**Slc35a1 (CMP-sialic acid transporter), Mus musculus**

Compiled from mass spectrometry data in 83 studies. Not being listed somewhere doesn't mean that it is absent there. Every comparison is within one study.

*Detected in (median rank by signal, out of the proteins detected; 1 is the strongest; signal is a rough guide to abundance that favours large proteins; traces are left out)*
* hepatoma cells — rank 1400 of 8600 (1 study)
* intestinal epithelial cells — rank 1300 of 7300 (1 study)
* large intestine — rank 1600 of 7300 (1 study)
* proximal colon — rank 1500 of 5900 (1 study)
* colon epithelium (Mus musculus with Citrobacter rodentium) — rank 2000 of 6300 (1 study)
* distal colon — rank 2000 of 6000 (1 study)
* C2C12 cells — rank 2300 of 7200 (1 study)
* colon epithelial cells — rank 2000 of 5800 (4 studies, 990 to 3800)
* sublingual gland — rank 1800 of 3900 (1 study)
* Paneth cells — rank 2200 of 4600 (1 study)
* pancreatic islets — rank 3000 of 8400 (3 studies, 2700 to 4400)
* colon — rank 2000 of 3700 (8 studies, middle half 1600 to 2200)
* Paneth cells (Mus musculus with Salmonella enterica) — rank 2300 of 4600 (1 study)
* gastric epithelial cells — rank 2300 of 4400 (1 study)
* tenocytes — rank 3100 of 6200 (1 study)
* hepatocytes — rank 3400 of 7100 (2 studies, 3100 to 3600)
* full-grown oocytes — rank 2700 of 4200 (1 study)
* cortical neurons — rank 3200 of 6000 (1 study)
* mini-oocytes — rank 3300 of 6000 (1 study)
* neural progenitor cells — rank 3500 of 6300 (1 study)
* peritoneal mast cells — rank 3100 of 4700 (1 study)
* MEF cells — rank 3300 of 5100 (1 study)
* hematopoietic progenitor cells — rank 3700 of 6600 (1 study)
* embryonic fibroblasts — rank 4200 of 8200 (3 studies, 4000 to 5500)
* spleen — rank 4100 of 7900 (2 studies, 3600 to 4600)
* pancreas — rank 4300 of 7900 (1 study)
* liver — rank 4100 of 7100 (9 studies, middle half 3200 to 4900)
* lung — rank 4700 of 9100 (2 studies, 4700 to 4800)
* kidney — rank 4300 of 7400 (5 studies, 3900 to 5100)
* brain endothelial cells — rank 4300 of 7200 (1 study)
* posterior presomitic mesoderm — rank 4400 of 7400 (1 study)
* ML-1 cells — rank 4300 of 7000 (1 study)
* cortex — rank 4200 of 6700 (1 study)
* stomach — rank 4400 of 7100 (1 study)
* small intestine — rank 4400 of 6900 (1 study)
* IMG microglial cells — rank 4700 of 7700 (2 studies, 4000 to 5400)
* fibroblasts — rank 4800 of 7900 (1 study)
* Hepa 1-6 cells — rank 4800 of 7800 (1 study)
* hippocampus — rank 4500 of 6800 (1 study)
* anterior presomitic mesoderm — rank 4700 of 7500 (1 study)
* microglia — rank 4700 of 7400 (3 studies, 4700 to 6000)
* primary neurons — rank 5400 of 9200 (1 study)
* dorsal root ganglion — rank 5000 of 7900 (3 studies, 3500 to 5300)
* spinal cord macrophages — rank 5100 of 8400 (1 study)
* MIN6 cells — rank 5200 of 8300 (1 study)
* lymph node T cells — rank 4900 of 7000 (1 study)
* glomeruli — rank 5800 of 9700 (1 study)
* CD8 T cells — rank 5000 of 7100 (2 studies, 4600 to 5400)
* somites — rank 5200 of 7500 (1 study)
* ovary — rank 5400 of 7900 (1 study)
* intestine — rank 5500 of 8000 (1 study)

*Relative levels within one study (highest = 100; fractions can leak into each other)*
* large intestine 100, stomach 24, small intestine 18, liver 12, down to brain 7
* fractions of 4T1 cells: 2800 g pellet 100, motile vesicles 93, blebbisomes 47, large extracellular vesicles 25, down to small extracellular vesicles 25

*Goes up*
* primary CD4+ T cells from mice transduced with an empty vector; CD3/CD28 activation for 24 h vs non-stimulated, empty vector: 1.6x (n=4)
* primary CD4+ T cells from mice transduced with an empty vector; CD3/CD28 activation for 48 h vs non-stimulated, empty vector: 1.6x (n=4)
* mouse EPP2 pancreatic cancer cells with doxycycline-induced Cas9; Elp3 knockout vs control, both with 50 nM rapamycin: 1.7x (n=5)
* mouse embryonic stem cell-derived gastruloids; 96 h vs 0 h: 1.5x (n=3)
* liver of adult male CD2F1 mice; C26 tumour-bearing cachexia vs PBS control, both vehicle-treated: 1.8x (n=4)
* mouse embryonic fibroblast (MEF) cells; osmotic stress (sucrose 450 mosm/L, 24 h) vs control medium, both Bpgm knockdown: 1.7x (n=5)
* subcutaneous white adipose tissue of male C57BL/6J mice; cold (5 °C) vs thermoneutral (30 °C), 3 weeks: 1.9x (n=5)
* murine T cells; hypoxia vs normoxia, wild type: 2.6x (n=4)

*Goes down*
* splenic CD23+ B cells from mice, purified and stimulated in vitro; TLR9 ligand added vs none, in Rock1 knockout B cells stimulated with anti-IgM and anti-CD40: 1.3x (n=4)
* isolated colonic epithelial cells of mice; epithelial Dhps deletion vs floxed control, both infected with Citrobacter rodentium: 1.6x (n=3)
* mouse embryonic fibroblasts and early iPSC colonies during reprogramming with Yamanaka factors; CYLD-deficient vs wild-type, day 3 of reprogramming: 1.7x (n=3)
* proximal colon of mice; treated vs untreated: 1.5x (n=8)
* sciatic nerve of C57BL/6J mice; 14-week-old vs 4-week-old females: 1.5x (n=3)

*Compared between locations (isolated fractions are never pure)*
* extracellular vesicles from mouse 4T1 breast cancer cells; MoVes vs small EVs: 4.2x higher (n=3)
* extracellular vesicles from mouse 4T1 breast cancer cells; MoVes vs large EVs: 3.3x higher (n=3)